Psmg2, Proteasome assembly chaperone 2 in Mus musculus [Q9EST4]

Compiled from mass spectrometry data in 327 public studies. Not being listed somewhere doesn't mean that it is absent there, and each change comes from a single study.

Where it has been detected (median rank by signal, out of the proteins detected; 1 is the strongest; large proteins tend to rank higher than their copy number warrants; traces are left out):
* pancreatic epithelial cells	#380 of 5400 (1 study)
* spinal cord stem cell cultures	#1200 of 7700 (1 study)
* reticulocytes	#670 of 2500 (1 study)
* IMG microglial cells	#1500 of 7700 (2 studies, 1400 to 1700)
* Th2 cells	#1500 of 7200 (2 studies, 580 to 2400)
* C2C12 cells	#1400 of 6100 (2 studies, 730 to 2100)
* activated CD4+ T cells	#1300 of 4800 (1 study)
* round spermatids	#1500 of 6100 (2 studies, 1300 to 1800)
* neuroblastoma tumor	#1800 of 8200 (2 studies, 1300 to 2300)
* spermatogonia	#1500 of 5900 (2 studies, 1400 to 1700)
* activated splenocytes	#1400 of 5000 (1 study)
* Hoxb8 progenitor cells	#1400 of 4800 (1 study)
* BV-2 cells	#1600 of 6200 (3 studies, 1500 to 2000)
* immortalized bone marrow-derived macrophages	#1600 of 5100 (3 studies, 1400 to 2500)
* spinal cord neural stem cells	#1600 of 5400 (1 study)
* B16 cells	#1700 of 5600 (1 study)
* posterior presomitic mesoderm	#1900 of 7400 (1 study)
* anterior presomitic mesoderm	#1900 of 7500 (1 study)
* E0771 cells	#1700 of 6000 (1 study)
* primary myoblasts	#1800 of 6000 (1 study)
* bone marrow inflammatory monocytes	#1900 of 6700 (1 study)
* embryo	#1700 of 5400 (2 studies, 1500 to 1900)
* somites	#2000 of 7500 (1 study)
* Th17 cells	#1300 of 3100 (1 study)
* pancreatic cancer organoids	#1700 of 5100 (1 study)
* lymph node T cells	#2000 of 7000 (1 study)
* ovary	#2000 of 6900 (2 studies, 1600 to 2500)
* RAW264.7 cells	#1800 of 5300 (3 studies, 1800 to 2800)
* CD8+ T cells	#2100 of 6700 (12 studies, middle half 1700 to 2500)
* LLC cells	#1900 of 5500 (1 study)
* cardiac outflow tract	#2000 of 6200 (1 study)
* gastruloids	#1800 of 5000 (1 study)
* bone marrow	#2300 of 7600 (2 studies, 1900 to 2600)
* BMA3.1A7 cells	#1900 of 5500 (1 study)
* MIN6 cells	#2500 of 8300 (1 study)
* T-cell blasts	#1700 of 4100 (1 study)
* ileum	#2100 of 6100 (1 study)
* head	#2100 of 5800 (1 study)
* neocortex	#2000 of 5100 (1 study)
* tenocytes	#2100 of 6200 (1 study)
* spleen	#2400 of 7800 (8 studies, middle half 1700 to 2800)
* thymus	#2400 of 7800 (3 studies, 2100 to 2700)
* cortical thymic epithelial cells	#1500 of 2900 (1 study)
* blood progenitor cells	#2500 of 8300 (1 study)
* spinal cord macrophages	#2500 of 8400 (1 study)
* MII oocytes	#2000 of 5200 (2 studies, 1900 to 2200)
* testis	#2200 of 5900 (7 studies, 1500 to 2800)
* peripheral nerve	#1500 of 2900 (1 study)
* cytotoxic T cells	#2300 of 6400 (4 studies, 2100 to 2400)
* CD4+ T cells	#2400 of 7100 (7 studies, 1800 to 4400)
* brown adipose tissue	#2200 of 6100 (3 studies, 880 to 5100)
* lens fiber cells	#1400 of 2300 (1 study)
* embryo head	#2500 of 7400 (1 study)
* Hoxb8-FL cells	#1500 of 2600 (1 study)
* late 1-cell embryo	#2100 of 5200 (2 studies)
* immortalized macrophages	#2100 of 4900 (1 study)
* skeletal muscle	#2600 of 7500 (2 studies, 2300 to 2900)
* Hoxb8-derived neutrophils	#1900 of 3900 (1 study)
* full-grown oocytes	#2000 of 4200 (1 study)
* marginal zone B cells	#2200 of 4900 (1 study)
* splenic marginal zone B cells	#2200 of 4900 (1 study)
* spermatocytes	#2600 of 7000 (1 study)
* activated B cells	#2700 of 7800 (2 studies, 2200 to 3300)
* blood myeloid cells	#2400 of 6000 (1 study)
* GT1-7 cells	#1900 of 3700 (1 study)
* mIMCD3 cells	#2300 of 5400 (1 study)
* distal colon	#2400 of 6000 (1 study)
* pluripotent stem cells	#2600 of 7000 (1 study)
* mini-oocytes	#2400 of 6000 (1 study)
* embryonic cerebral cortex	#2500 of 6200 (2 studies, 2000 to 3000)
* pre-B cells	#1800 of 3100 (1 study)
* RAW264.7 cells (Mus musculus with Streptococcus suis)	#1700 of 2800 (1 study)
* primary neurons	#3100 of 9200 (1 study)
* cortical neurons	#2500 of 6000 (5 studies, 1500 to 4700)
* T cells	#2600 of 6100 (3 studies, 2100 to 3500)
* late 2-cell embryo	#2400 of 5200 (2 studies, 2200 to 2500)
* proximal colon	#2500 of 5900 (1 study)
* ML-1 cells	#2800 of 7000 (1 study)
* NIH-3T3 cells	#2600 of 5800 (4 studies, 1800 to 3500)
* kidney	#2700 of 6300 (12 studies, middle half 2600 to 4000)
* Hepa 1-6 cells	#2600 of 6100 (2 studies, 2200 to 3000)
* naive CD8+ T cells	#2300 of 4700 (2 studies, 2200 to 2500)
* jejunum	#2500 of 5400 (3 studies, 1900 to 3400)
* 3T3-L1 adipocytes	#1900 of 3000 (1 study)
* embryonic fibroblasts	#2800 of 6500 (17 studies, middle half 2400 to 3300)
* hematopoietic progenitor cells	#2800 of 6600 (1 study)
* fibroblasts	#3100 of 7900 (1 study)
* CGR8 cells	#2700 of 6000 (1 study)
* bEnd.3 cells	#2600 of 5300 (2 studies, 2000 to 3100)
* spleen T cells	#2000 of 3300 (1 study)
* embryonic stem cells	#2500 of 5200 (21 studies, middle half 1900 to 2800)
* colon	#3300 of 8800 (3 studies, 1800 to 5000)
* Paneth cells	#2400 of 4600 (1 study)
* podocytes	#3100 of 7400 (1 study)
* CLU177 cells	#2300 of 4100 (1 study)
* bone marrow-derived macrophages	#2900 of 6300 (4 studies, 2400 to 4700)
* skin fibroblasts	#2700 of 5400 (1 study)
* small cell lung cancer cells	#2800 of 5700 (1 study)
* bone marrow pro/pre-B cells	#2400 of 4200 (1 study)
* granulosa cells	#2100 of 3200 (1 study)
* kidney tubules	#2900 of 6100 (2 studies, 2700 to 3000)
* preMegE bone marrow progenitors	#2400 of 4200 (1 study)
* thoracic aorta	#3300 of 7900 (1 study)
* J774A.1 cells	#2900 of 5900 (1 study)
* preosteoclasts	#2800 of 5600 (1 study)
* Ba/F3 cells	#2600 of 4900 (3 studies, 2000 to 3100)
* lung adenocarcinoma cells	#2800 of 5500 (1 study)
* Paneth cells (Mus musculus with Salmonella enterica)	#2600 of 4600 (1 study)
* γδT17 cells	#3000 of 6100 (1 study)
* retina	#3100 of 6700 (4 studies, 2600 to 4300)
* reprogrammed hepatocytes	#2400 of 3800 (1 study)
* sciatic nerve	#2900 of 5800 (4 studies, 810 to 4800)
* B16-F10 cells	#3300 of 7400 (1 study)
* stomach	#3400 of 7700 (3 studies, 2300 to 4400)
* gastrocnemius muscle	#2700 of 4700 (2 studies)
* lens	#2200 of 3200 (1 study)
* liver	#3100 of 6100 (36 studies, middle half 2500 to 3600)
* bone marrow monocytes	#2500 of 4100 (1 study)
* heart	#2700 of 4700 (10 studies, middle half 2100 to 3000)
* Neuro-2a cells	#3400 of 7200 (2 studies, 2200 to 4600)
* NCU10K cells	#2400 of 3600 (1 study)
* retinal progenitor cells	#2800 of 4700 (1 study)
* femur	#2500 of 3700 (2 studies, 800 to 4200)
* preCFU-E bone marrow progenitors	#2700 of 4400 (1 study)
* fetal liver HSPCs	#2500 of 3800 (1 study)
* B cells	#3400 of 6800 (2 studies, 3300 to 3500)
* neural retina	#3300 of 6200 (2 studies, 3100 to 3500)
* large intestine	#3600 of 7300 (1 study)
* glomeruli	#4200 of 9700 (1 study)
* lung fibroblasts	#3600 of 7100 (1 study)
* paw skin	#3600 of 6900 (2 studies, 3400 to 3800)
* MutuDC cells	#3400 of 6400 (1 study)
* calvarial osteoblasts	#3000 of 4800 (1 study)
* MH22a cells	#3400 of 6300 (1 study)
* cancer-associated fibroblasts	#3200 of 5500 (1 study)
* intestine	#3900 of 7800 (2 studies, 3600 to 4200)
* gonadal adipose tissue	#3500 of 6400 (1 study)
* LM3 cells	#3400 of 5800 (1 study)
* colon (Mus musculus with Citrobacter rodentium)	#3000 of 4700 (1 study)
* iKras PDAC cells	#3200 of 5100 (1 study)
* lung tumor	#3300 of 5500 (1 study)
* hepatoma cells	#4100 of 8600 (1 study)
* cortex	#3700 of 6700 (1 study)
* soleus muscle	#3200 of 5000 (3 studies, 3000 to 3200)
* cultured microglia	#3800 of 7000 (1 study)
* calvaria	#3100 of 4600 (1 study)
* lung	#4000 of 7700 (4 studies, 2600 to 5000)
* hippocampus	#3800 of 6800 (8 studies, middle half 3200 to 4100)
* naive CD4+ T cells	#3100 of 4500 (1 study)
* heart left ventricle	#3300 of 5100 (2 studies, 3200 to 3400)
* muscle stem cells	#3900 of 6900 (1 study)
* pancreatic cancer cells	#4000 of 7100 (1 study)
* gonadal white adipocytes	#4100 of 7600 (1 study)
* adipose tissue	#3800 of 6500 (1 study)
* diaphragm	#3700 of 6100 (1 study)
* spleen B cells	#3700 of 5900 (2 studies, 3500 to 3900)
* pancreas	#4100 of 7400 (2 studies, 3500 to 4800)
* brain	#4200 of 7500 (11 studies, middle half 3000 to 4500)
* microglia	#3700 of 6000 (3 studies, 1300 to 4000)
* hypothalamus	#4100 of 7100 (2 studies, 3800 to 4400)
* small intestine	#3800 of 6000 (2 studies, 3000 to 4700)
* kidney glomerulus	#4700 of 8800 (1 study)
* forearm bone	#4000 of 6400 (1 study)
* AML cells	#3800 of 5600 (1 study)
* pelvis	#4000 of 6100 (1 study)
* intestinal epithelial cells	#4400 of 7300 (1 study)
* epididymal white adipose tissue	#4100 of 6200 (3 studies, 2800 to 4600)
* subcutaneous white adipose tissue	#4400 of 7100 (2 studies, 3800 to 5000)
* pancreatic islets	#4500 of 7200 (4 studies, 2900 to 5300)
* brain endothelial cells	#4600 of 7200 (1 study)
* hepatocytes	#4700 of 7600 (3 studies, 2200 to 4800)
* striatum	#5300 of 8800 (1 study)
* subcutaneous adipose tissue	#5200 of 8700 (1 study)
* thalamus	#5300 of 8800 (1 study)
* visceral adipose tissue	#5300 of 8700 (1 study)
* peritoneal macrophages	#4700 of 6800 (1 study)
* cerebellum	#4800 of 7000 (2 studies)
* colon epithelial cells	#4900 of 7300 (2 studies, 4600 to 5300)
* cerebral cortex	#4900 of 7200 (3 studies, 4300 to 5400)
* dorsal root ganglion	#5800 of 8800 (2 studies, 5300 to 6300)

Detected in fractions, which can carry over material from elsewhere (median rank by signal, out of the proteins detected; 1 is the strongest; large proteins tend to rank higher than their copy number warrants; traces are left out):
* mesothelial cells, cytosol	#940 of 4200 (1 study)
* bone marrow, membranes	#1400 of 8500 (1 study)
* bone marrow, cytoplasm	#1300 of 7300 (1 study)
* C2C12 cells, cytoplasm	#1800 of 6900 (1 study)

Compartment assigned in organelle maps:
* cytoplasm (UniProt gives nucleus)	liver

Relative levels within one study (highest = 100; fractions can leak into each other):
* BV-2 cells 100, cultured microglia 14, microglia 12
* bone marrow 100, spleen 80, small intestine 63, stomach 52, down to liver 30
* fractions of neural stem cells: cytosol 100, whole 45, nucleus 9
* fractions of 4T1 cells: large extracellular vesicles 100, small extracellular vesicles 84, 2800 g pellet 57, blebbisomes 46, down to motile vesicles 12

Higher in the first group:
* primary B cells from mouse lymph nodes, activated in culture | LPS + IL-4 stimulation vs naive | 2.3× (n=3)
* primary B cells from mouse lymph nodes | activated vs naive | 2.7× (n=3)
* CD19+ B cells sorted from lymph nodes of adult C57BL/6 mice | LPS and IL-4 (24 h) vs naive | 2.3× (n=3)
* B cells purified from lymph nodes of adult C57BL/6 mice | anti-CD40 (40 h) vs naive | 2× (n=3)
* B cells purified from lymph nodes of adult C57BL/6 mice | anti-CD40 + IL-4 (40 h) vs naive | 2.4× (n=3)
* B cells purified from lymph nodes of adult C57BL/6 mice | anti-IgM (40 h) vs naive | 3.5× (n=3)
* B cells purified from lymph nodes of adult C57BL/6 mice | anti-IgM + anti-CD40 (40 h) vs naive | 3.9× (n=3); this study has 2 more such comparisons
* CD8+ T cells from wild-type mice | CD3/CD28 stimulation for 48 h vs not stimulated, Foxk1 knockout | 2× (n=4)
* mouse embryonic stem cells (E14TG2a) differentiated towards epiblast-like cells | 72 h of epiblast-like cell induction vs untreated | 1.7× (n=4)
* cytoplasmic fraction of livers from 3-month-old C57BL/6 mice | hepatocyte-specific Atg7 knockout vs control | 2.1×
* cytoplasmic fraction of livers from 3-month-old C57BL/6 mice | hepatocyte Atg7 knockout with p62 S351A vs control | 1.9×
* naive CD4+ T cells purified from spleens of mice | 24 h activation with anti-CD3/CD28 vs resting, young mice | 3.4× (n=3)
* photoreceptor segments of retinas from 2.5-month-old mice | rod-specific Vhl knockout vs control | 2.3× (n=6)

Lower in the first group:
* splenic follicular B cells from mice, sorted and activated in culture with anti-IgM and IL-4 for 24 h | Myc knockout vs control | 2.4× (n=3)
* single pre-implantation mouse embryos | mTOR inhibitor (5 days) vs normal E4.5 | quantified only in E4.5 normal (n=4)
* brain of C57BL/6J mice | 4 weeks vs 1 week of age | 1.7× (n=9)
* corpus callosum of mice | lysolecithin lesion at 7 dpi vs no injection | quantified only in 0 dpi control (n=4)
* cultured mouse cells with wild-type ZNG1 | Beng50 vs untreated, wild-type cells | 1.9× (n=4)
* mouse embryonic fibroblasts and early iPSC colonies during reprogramming with Yamanaka factors | CYLD-deficient vs wild-type, day 3 of reprogramming | 3× (n=3)
* mouse embryonic fibroblasts and early iPSC colonies during reprogramming with Yamanaka factors | CYLD-deficient vs wild-type, day 4 of reprogramming | 3× (n=3)
* mini-gut organoids grown from mouse Lgr5+ intestinal stem cells in Matrigel | differentiated enterocyte-like state (Wnt inhibition with IWP-2) vs crypt-like state (Wnt stimulation with CHIR99021) | 1.9× (n=3)
* mini-gut organoids grown in Matrigel from mouse Lgr5+ intestinal stem cells | differentiated (Wnt inhibition, IWP-2) vs crypt-like (Wnt stimulation, CHIR99021) | 2.1× (n=3)
* extracellular vesicles from J774 mouse macrophage cultures | Coxiella burnetii infection vs uninfected | 1.6×
* oocytes isolated from mouse ovaries | postnatal day 5 vs day 2 | 2.6× (n=6)
* sorted male germ cells from mouse testis | early diplotene vs late pachytene spermatocytes | 3.9× (n=3)
* testis of 11-month-old male mice | human aromatase overexpression (AROM+) vs wild type | 1.5× (n=3)

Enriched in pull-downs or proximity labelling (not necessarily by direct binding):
* phagosome lumen proximity-labeling pull-downs from immortalized mouse bone marrow-derived macrophages | HRP-coated E. coli phagosome labeling vs unlabeled E. coli control | quantified only in HRP E. coli (n=3)

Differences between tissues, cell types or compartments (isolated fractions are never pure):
* extracellular vesicles from mouse 4T1 breast cancer cells | MoVes vs small EVs | 5.7× lower (n=3)
* extracellular vesicles from mouse 4T1 breast cancer cells | MoVes vs large EVs | 8.4× lower (n=3)
* mouse neural stem cells | nucleus vs whole cell input | 4.9× lower (n=4)
* mouse neural stem cells | nucleus vs cytosol | 11× lower (n=4)
* Mus musculus T-cell blasts | exosomes vs parental cell lysate | 11× lower (n=3)
* Mus musculus T-cell blasts | TIS vs parental cell lysate | 5.3× lower (n=3)